## nkb-1 – Sodium/potassium-transporting ATPase subunit beta-1, Caenorhabditis elegans

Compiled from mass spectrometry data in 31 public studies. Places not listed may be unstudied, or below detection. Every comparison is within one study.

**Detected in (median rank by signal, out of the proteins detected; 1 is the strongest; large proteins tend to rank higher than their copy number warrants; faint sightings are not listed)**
  whole animal  rank 380 of 4700 (4 studies, 180 to 1100)
  adult worm  rank 290 of 2100 (1 study)
  L4 larva  rank 500 of 3800 (2 studies, 270 to 740)
  young adult  rank 490 of 3000 (4 studies, 270 to 640)
  whole organism  rank 580 of 3800 (7 studies, 380 to 1200)
  intestine  rank 450 of 2100 (1 study)
  dauer larva  rank 560 of 3100 (1 study)
  whole body  rank 760 of 5100 (7 studies, 520 to 1100)
  larva  rank 650 of 3300 (1 study)
  gravid adult  rank 700 of 3400 (1 study)
  gonad  rank 630 of 2500 (1 study)
  whole worm  rank 530 of 1400 (1 study)
  germline  rank 380 of 720 (1 study)
  embryo  rank 730 of 1900 (1 study)

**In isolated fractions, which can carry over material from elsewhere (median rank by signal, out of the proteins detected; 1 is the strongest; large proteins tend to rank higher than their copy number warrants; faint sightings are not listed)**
  whole-animal lysate, insoluble fraction  rank 240 of 2700 (1 study)
  L4 larva, mitochondria  rank 370 of 5900 (1 study)
  whole animal, polysomes  rank 330 of 2900 (1 study)
  whole animal, insoluble fraction  rank 460 of 3900 (1 study)
  whole-animal lysate, soluble fraction  rank 810 of 4000 (1 study)

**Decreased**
  day 6 vs day 0, wild type — insoluble protein aggregates from Caenorhabditis elegans — 1.7× (n=3)
  added Sip1 vs no added chaperone — insoluble fraction of lysate from non-synchronized hsp-17 deletion Caenorhabditis elegans heated at 37 °C — 1.7× (n=4)
  day 5 vs day 1 of adulthood, wild type — whole adult C. elegans worms — 1.7× (n=4)
  daf-2(e1370) vs wild type, both at day 15 of adulthood — whole adult C. elegans worms — 1.7× (n=4)

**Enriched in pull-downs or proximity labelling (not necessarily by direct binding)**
  anti-Lys48-linked polyubiquitin IP vs anti-FLAG control IP — immunoprecipitates from wild-type Caenorhabditis elegans at day 5 of adulthood — quantified only in K48 polyUb IP (n=3)

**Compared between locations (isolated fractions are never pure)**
  gonad vs intestine, single-worm tissue — Caenorhabditis elegans — 2.1× lower (n=6)
  gonad vs intestine, tissue pooled from five worms — Caenorhabditis elegans — 2.1× lower (n=4)
  gonad vs intestine — Caenorhabditis elegans — 2.4× lower (n=3)